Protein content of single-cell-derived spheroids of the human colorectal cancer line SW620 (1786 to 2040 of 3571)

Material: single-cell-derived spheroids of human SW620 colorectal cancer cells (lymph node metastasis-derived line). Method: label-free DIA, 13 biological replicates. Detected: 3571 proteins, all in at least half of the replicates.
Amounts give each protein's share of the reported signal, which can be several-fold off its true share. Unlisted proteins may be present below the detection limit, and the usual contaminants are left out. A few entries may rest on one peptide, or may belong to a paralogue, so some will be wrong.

symbol,accession,description,amount (ppm)
DHX30,Q7L2E3,ATP-dependent RNA helicase DHX30,55
NIPSNAP1,Q9BPW8,Protein NipSnap homolog 1,55
PDLIM5,Q96HC4,PDZ and LIM domain protein 5,54
KTN1,Q86UP2,Kinectin,54
HIBCH,Q6NVY1,"3-hydroxyisobutyryl-CoA hydrolase, mitochondrial",54
JSRP1,Q96MG2,Junctional sarcoplasmic reticulum protein 1,54
ACOX1,Q15067,Peroxisomal acyl-coenzyme A oxidase 1,54
COMT,P21964,Catechol O-methyltransferase,54
TMED7,Q9Y3B3,Transmembrane emp24 domain-containing protein 7,54
SAFB2,Q14151,Scaffold attachment factor B2,54
ARFGAP2,Q8N6H7,ADP-ribosylation factor GTPase-activating protein 2,54
DDX23,Q9BUQ8,Probable ATP-dependent RNA helicase DDX23,54
PPP1R14B,Q96C90,Protein phosphatase 1 regulatory subunit 14B,54
ALDH3A2,P51648,Aldehyde dehydrogenase family 3 member A2,54
TRIM25,Q14258,E3 ubiquitin/ISG15 ligase TRIM25,54
DCTN1,Q14203,Dynactin subunit 1,54
UTP14A,Q9BVJ6,U3 small nucleolar RNA-associated protein 14 homolog A,54
EPS15L1,Q9UBC2,Epidermal growth factor receptor substrate 15-like 1,53
MSH6,P52701,DNA mismatch repair protein Msh6,53
DHRS7,Q9Y394,Dehydrogenase/reductase SDR family member 7,53
MRPL53,Q96EL3,Large ribosomal subunit protein mL53,53
TTC1,Q99614,Tetratricopeptide repeat protein 1,53
MCAT,Q8IVS2,"Malonyl-CoA-acyl carrier protein transacylase, mitochondrial",53
ARG1,P05089,Arginase-1,53
MRE11,P49959,Double-strand break repair protein MRE11,53
POR,P16435,NADPH--cytochrome P450 reductase,53
STIM1,Q13586,Stromal interaction molecule 1,53
ERMP1,Q7Z2K6,Endoplasmic reticulum metallopeptidase 1,53
MYO18A,Q92614,Unconventional myosin-XVIIIa,53
CDC123,O75794,Translation initiation factor eIF2 assembly protein,53
POMP,Q9Y244,Proteasome maturation protein,53
L2HGDH,Q9H9P8,"L-2-hydroxyglutarate dehydrogenase, mitochondrial",53
NUP50,Q9UKX7,Nuclear pore complex protein Nup50,52
THOC3,Q96J01,THO complex subunit 3,52
NDUFA13,Q9P0J0,NADH dehydrogenase [ubiquinone] 1 alpha subcomplex subunit 13,52
MMAB,Q96EY8,Corrinoid adenosyltransferase MMAB,52
MRPS6,P82932,Small ribosomal subunit protein bS6m,52
MRPS10,P82664,Small ribosomal subunit protein uS10m,52
MRPS9,P82933,Small ribosomal subunit protein uS9m,52
TXNIP,Q9H3M7,Thioredoxin-interacting protein,52
MAVS,Q7Z434,Mitochondrial antiviral-signaling protein,52
GID8,Q9NWU2,Glucose-induced degradation protein 8 homolog,52
PRPF40A,O75400,Pre-mRNA-processing factor 40 homolog A,52
TSR1,Q2NL82,Pre-rRNA-processing protein TSR1 homolog,52
ARPC5,O15511,Actin-related protein 2/3 complex subunit 5,52
AVEN,Q9NQS1,Cell death regulator Aven,52
ASF1A,Q9Y294,Histone chaperone ASF1A,52
DDI2,Q5TDH0,Protein DDI1 homolog 2,52
PBK,Q96KB5,Lymphokine-activated killer T-cell-originated protein kinase,52
MRPS28,Q9Y2Q9,Small ribosomal subunit protein bS1m,52
FXN,Q16595,"Frataxin, mitochondrial",51
MRPL11,Q9Y3B7,Large ribosomal subunit protein uL11m,51
LMAN1,P49257,Protein ERGIC-53,51
BOP1,Q14137,Ribosome biogenesis protein BOP1,51
YY1,P25490,Transcriptional repressor protein YY1,51
ABCF2,Q9UG63,ATP-binding cassette sub-family F member 2,51
NUP214,P35658,Nuclear pore complex protein Nup214,51
PRMT3,O60678,Protein arginine N-methyltransferase 3,51
DRG2,P55039,Developmentally-regulated GTP-binding protein 2,51
GNPDA1,P46926,Glucosamine-6-phosphate deaminase 1,51
PDCD10,Q9BUL8,Programmed cell death protein 10,51
UBLCP1,Q8WVY7,Ubiquitin-like domain-containing CTD phosphatase 1,51
PKP3,Q9Y446,Plakophilin-3,51
MMUT,P22033,"Methylmalonyl-CoA mutase, mitochondrial",51
CAPN2,P17655,Calpain-2 catalytic subunit,51
SMARCC1,Q92922,SWI/SNF complex subunit SMARCC1,51
CHMP2A,O43633,Charged multivesicular body protein 2a,51
UBE4A,Q14139,Ubiquitin conjugation factor E4 A,50
CMBL,Q96DG6,Carboxymethylenebutenolidase homolog,50
YKT6,O15498,Synaptobrevin homolog YKT6,50
ZMPSTE24,O75844,CAAX prenyl protease 1 homolog,50
SF3A2,Q15428,Splicing factor 3A subunit 2,50
AP3D1,O14617,AP-3 complex subunit delta-1,50
H6PD,O95479,GDH/6PGL endoplasmic bifunctional protein,50
MTCH2,Q9Y6C9,Mitochondrial carrier homolog 2,50
CAB39,Q9Y376,Calcium-binding protein 39,50
ECPAS,Q5VYK3,Proteasome adapter and scaffold protein ECM29,50
CP,P00450,Ceruloplasmin,50
NDUFB9,Q9Y6M9,NADH dehydrogenase [ubiquinone] 1 beta subcomplex subunit 9,50
CTSA,P10619,Lysosomal protective protein,50
MKI67,P46013,Proliferation marker protein Ki-67,50
LYN,P07948,Tyrosine-protein kinase Lyn,50
SNRNP40,Q96DI7,U5 small nuclear ribonucleoprotein 40 kDa protein,50
BRIX1,Q8TDN6,Ribosome biogenesis protein BRX1 homolog,49
MAEA,Q7L5Y9,E3 ubiquitin-protein transferase MAEA,49
CYB5R3,P00387,NADH-cytochrome b5 reductase 3,49
PFN2,P35080,Profilin-2,49
BCL2L1,Q07817,Bcl-2-like protein 1,49
SARS2,Q9NP81,"Serine--tRNA ligase, mitochondrial",49
RFC5,P40937,Replication factor C subunit 5,49
GALK1,P51570,Galactokinase,49
SMC3,Q9UQE7,Structural maintenance of chromosomes protein 3,49
NUBP2,Q9Y5Y2,Cytosolic Fe-S cluster assembly factor NUBP2,49
TSC22D1,Q15714,TSC22 domain family protein 1,49
WDR43,Q15061,WD repeat-containing protein 43,49
MRPL23,Q16540,Large ribosomal subunit protein uL23m,49
MRPL44,Q9H9J2,Large ribosomal subunit protein mL44,49
CHMP4A,Q9BY43,Charged multivesicular body protein 4a,49
GLS,O94925,"Glutaminase kidney isoform, mitochondrial",49
AIFM2,Q9BRQ8,Ferroptosis suppressor protein 1,49
INF2,Q27J81,Inverted formin-2,49
KLC4,Q9NSK0,Kinesin light chain 4,48
NCAPD2,Q15021,Condensin complex subunit 1,48
AZGP1,P25311,Zinc-alpha-2-glycoprotein,48
HGD,Q93099,"Homogentisate 1,2-dioxygenase",48
AFG3L2,Q9Y4W6,Mitochondrial inner membrane m-AAA protease component AFG3L2,48
DCK,P27707,Deoxycytidine kinase,48
RRP9,O43818,U3 small nucleolar RNA-interacting protein 2,48
COA3,Q9Y2R0,"Cytochrome c oxidase assembly factor 3 homolog, mitochondrial",48
SART1,O43290,U4/U6.U5 tri-snRNP-associated protein 1,48
SCRN1,Q12765,Secernin-1,48
MRPL40,Q9NQ50,Large ribosomal subunit protein mL40,48
EXOSC6,Q5RKV6,Exosome complex component MTR3,48
ALKBH5,Q6P6C2,RNA demethylase ALKBH5,48
EMG1,Q92979,Ribosomal RNA small subunit methyltransferase NEP1,48
GGPS1,O95749,Geranylgeranyl pyrophosphate synthase,48
PREB,Q9HCU5,Guanine nucleotide-exchange factor SEC12,48
ABHD11,Q8NFV4,sn-1-specific diacylglycerol lipase ABHD11,48
LPP,Q93052,Lipoma-preferred partner,47
THOC6,Q86W42,THO complex subunit 6,47
ARL6IP5,O75915,PRA1 family protein 3,47
AAR2,Q9Y312,Protein AAR2 homolog,47
CUL2,Q13617,Cullin-2,47
C12orf57,Q99622,Protein C10,47
ELAC2,Q9BQ52,Zinc phosphodiesterase ELAC protein 2,47
WDR36,Q8NI36,WD repeat-containing protein 36,47
PRPF4,O43172,U4/U6 small nuclear ribonucleoprotein Prp4,47
GLS2,Q9UI32,"Glutaminase liver isoform, mitochondrial",47
FIP1L1,Q6UN15,Pre-mRNA 3'-end-processing factor FIP1,47
VAMP8,Q9BV40,Vesicle-associated membrane protein 8,46
GBE1,Q04446,"1,4-alpha-glucan-branching enzyme",46
P4HA1,P13674,Prolyl 4-hydroxylase subunit alpha-1,46
NUCKS1,Q9H1E3,Nuclear ubiquitous casein and cyclin-dependent kinase substrate 1,46
PPAT,Q06203,Amidophosphoribosyltransferase,46
ALDH1L2,Q3SY69,Mitochondrial 10-formyltetrahydrofolate dehydrogenase,46
PC,P11498,"Pyruvate carboxylase, mitochondrial",46
SHMT1,P34896,"Serine hydroxymethyltransferase, cytosolic",46
SDF2L1,Q9HCN8,Stromal cell-derived factor 2-like protein 1,46
SEPHS1,P49903,"Selenide, water dikinase 1",46
NUP133,Q8WUM0,Nuclear pore complex protein Nup133,46
PRKAR1B,P31321,cAMP-dependent protein kinase type I-beta regulatory subunit,46
CCDC47,Q96A33,PAT complex subunit CCDC47,45
BCKDHA,P12694,"2-oxoisovalerate dehydrogenase subunit alpha, mitochondrial",45
FTSJ3,Q8IY81,pre-rRNA 2'-O-ribose RNA methyltransferase FTSJ3,45
ATP5IF1,Q9UII2,"ATPase inhibitor, mitochondrial",45
CNBP,P62633,CCHC-type zinc finger nucleic acid binding protein,45
COTL1,Q14019,Coactosin-like protein,45
ALDH16A1,Q8IZ83,Aldehyde dehydrogenase family 16 member A1,45
UBA3,Q8TBC4,NEDD8-activating enzyme E1 catalytic subunit,45
LRRFIP1,Q32MZ4,Leucine-rich repeat flightless-interacting protein 1,45
RPL35,P42766,Large ribosomal subunit protein uL29,45
NDUFS8,O00217,"NADH dehydrogenase [ubiquinone] iron-sulfur protein 8, mitochondrial",45
UBE2T,Q9NPD8,Ubiquitin-conjugating enzyme E2 T,45
LZIC,Q8WZA0,Protein LZIC,45
SLC25A18/SLC25A22,Q9H1K4,Mitochondrial glutamate carrier 2,45
MRPL58,Q14197,Large ribosomal subunit protein mL62,45
HSPA2,P54652,Heat shock-related 70 kDa protein 2,45
STUB1,Q9UNE7,E3 ubiquitin-protein ligase CHIP,45
BCAS2,O75934,Pre-mRNA-splicing factor SPF27,44
PPP2R1B,P30154,Serine/threonine-protein phosphatase 2A 65 kDa regulatory subunit A beta isoform,44
POLDIP3,Q9BY77,Polymerase delta-interacting protein 3,44
CARM1,Q86X55,Histone-arginine methyltransferase CARM1,44
BID,P55957,BH3-interacting domain death agonist,44
SEC23IP,Q9Y6Y8,SEC23-interacting protein,44
QSOX2,Q6ZRP7,Sulfhydryl oxidase 2,44
STAG2,Q8N3U4,Cohesin subunit SA-2,44
MRPL22,Q9NWU5,Large ribosomal subunit protein uL22m,44
AATF,Q9NY61,Protein AATF,44
EPS15,P42566,Epidermal growth factor receptor substrate 15,44
CSRP2,Q16527,Cysteine and glycine-rich protein 2,44
HBS1L,Q9Y450,HBS1-like protein,44
DCAF7,P61962,DDB1- and CUL4-associated factor 7,44
PDHX,O00330,"Pyruvate dehydrogenase protein X component, mitochondrial",44
NIFK,Q9BYG3,MKI67 FHA domain-interacting nucleolar phosphoprotein,44
PRKACA,P17612,cAMP-dependent protein kinase catalytic subunit alpha,44
NFYC,Q13952,Nuclear transcription factor Y subunit gamma,44
HMBS,P08397,Porphobilinogen deaminase,44
CHMP5,Q9NZZ3,Charged multivesicular body protein 5,44
PQBP1,O60828,Polyglutamine-binding protein 1,44
TIMM44,O43615,Mitochondrial import inner membrane translocase subunit TIM44,44
RBM17,Q96I25,Splicing factor 45,44
YRDC,Q86U90,Threonylcarbamoyl-AMP synthase,44
DDAH2,O95865,Putative hydrolase DDAH2,44
RTF2,Q9BY42,Replication termination factor 2,43
SMARCB1,Q12824,SWI/SNF-related matrix-associated actin-dependent regulator of chromatin subfamily B member 1,43
EPDR1,Q9UM22,Mammalian ependymin-related protein 1,43
DARS2,Q6PI48,"Aspartate--tRNA ligase, mitochondrial",43
IK,Q13123,Protein Red,43
RAD21,O60216,Double-strand-break repair protein rad21 homolog,43
NAE1,Q13564,NEDD8-activating enzyme E1 regulatory subunit,43
PIP4K2C,Q8TBX8,Phosphatidylinositol 5-phosphate 4-kinase type-2 gamma,43
C19orf25,Q9UFG5,UPF0449 protein C19orf25,43
POLA1,P09884,DNA polymerase alpha catalytic subunit,43
ACADSB,P45954,"Short/branched chain specific acyl-CoA dehydrogenase, mitochondrial",43
CWC27,Q6UX04,Spliceosome-associated protein CWC27 homolog,43
SELENOH,Q8IZQ5,Selenoprotein H,43
NDUFA8,P51970,NADH dehydrogenase [ubiquinone] 1 alpha subcomplex subunit 8,43
NAPG,Q99747,Gamma-soluble NSF attachment protein,43
OGFOD1,Q8N543,Prolyl 3-hydroxylase OGFOD1,43
RNMT,O43148,mRNA cap guanine-N(7) methyltransferase,43
AACS,Q86V21,Acetoacetyl-CoA synthetase,43
RELA,Q04206,Transcription factor p65,42
MRPL46,Q9H2W6,Large ribosomal subunit protein mL46,42
GNAS,P63092,Guanine nucleotide-binding protein G(s) subunit alpha isoforms short,42
DLG1,Q12959,Disks large homolog 1,42
FAM162A,Q96A26,Protein FAM162A,42
COASY,Q13057,Bifunctional coenzyme A synthase,42
PGM3,O95394,Phosphoacetylglucosamine mutase,42
RSU1,Q15404,Ras suppressor protein 1,42
CYP51A1,Q16850,Lanosterol 14-alpha demethylase,42
CDKN2AIPNL,Q96HQ2,CDKN2AIP N-terminal-like protein,42
PSMG2,Q969U7,Proteasome assembly chaperone 2,42
TXN2,Q99757,"Thioredoxin, mitochondrial",42
WNK1,Q9H4A3,Serine/threonine-protein kinase WNK1,42
RNPEP,Q9H4A4,Aminopeptidase B,42
AGFG1,P52594,Arf-GAP domain and FG repeat-containing protein 1,42
STARD10,Q9Y365,START domain-containing protein 10,42
MRPL45,Q9BRJ2,Large ribosomal subunit protein mL45,42
CST3,P01034,Cystatin-C,42
ACACA,Q13085,Acetyl-CoA carboxylase 1,42
B2M,P61769,Beta-2-microglobulin,42
GLG1,Q92896,Golgi apparatus protein 1,42
SLC39A1,Q9NY26,Zinc transporter ZIP1,41
PITHD1,Q9GZP4,PITH domain-containing protein 1,41
LARP4B,Q92615,La-related protein 4B,41
AKR1C2,P52895,Aldo-keto reductase family 1 member C2,41
RAP2C,Q9Y3L5,Ras-related protein Rap-2c,41
RRM2,P31350,Ribonucleoside-diphosphate reductase subunit M2,41
GTPBP4,Q9BZE4,GTP-binding protein 4,41
IRGQ,Q8WZA9,Immunity-related GTPase family Q protein,41
CLPB,Q9H078,Mitochondrial disaggregase,41
CWF19L1,Q69YN2,CWF19-like protein 1,41
EPS8,Q12929,Epidermal growth factor receptor kinase substrate 8,41
NCAPG,Q9BPX3,Condensin complex subunit 3,41
UBL4A,P11441,Ubiquitin-like protein 4A,41
TXLNA,P40222,Alpha-taxilin,41
GATD1,Q8NB37,Glutamine amidotransferase-like class 1 domain-containing protein 1,41
USP9X,Q93008,Ubiquitin carboxyl-terminal hydrolase 9X,41
ARMT1,Q9H993,Damage-control phosphatase ARMT1,41
PSMD5,Q16401,26S proteasome non-ATPase regulatory subunit 5,41
ARMC10,Q8N2F6,Armadillo repeat-containing protein 10,41
NUP160,Q12769,Nuclear pore complex protein Nup160,41
TCERG1,O14776,Transcription elongation regulator 1,41
XRCC1,P18887,DNA repair protein XRCC1,41
APPL1,Q9UKG1,DCC-interacting protein 13-alpha,41
NDUFB8,O95169,"NADH dehydrogenase [ubiquinone] 1 beta subcomplex subunit 8, mitochondrial",40
SURF4,O15260,Surfeit locus protein 4,40
SH3GL1,Q99961,Endophilin-A2,40
PLRG1,O43660,Pleiotropic regulator 1,40
TNKS1BP1,Q9C0C2,182 kDa tankyrase-1-binding protein,40
DDX27,Q96GQ7,Probable ATP-dependent RNA helicase DDX27,40
COMMD9,Q9P000,COMM domain-containing protein 9,40
PNN,Q9H307,Pinin,40
PTCD1,O75127,"Pentatricopeptide repeat-containing protein 1, mitochondrial",40
SRI,P30626,Sorcin,40